# Oryza sativa SPPL2, Signal peptide peptidase-like 2

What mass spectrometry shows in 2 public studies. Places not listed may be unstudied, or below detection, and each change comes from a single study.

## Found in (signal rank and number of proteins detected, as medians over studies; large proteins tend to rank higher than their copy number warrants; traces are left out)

- seed — rank 1600 of 6000 (1 study)
- leaf — rank 2600 of 5400 (2 studies, 1300 to 3900)

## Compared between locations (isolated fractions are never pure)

- seed vs leaf [Oryza sativa]: 3.1× higher (n=3)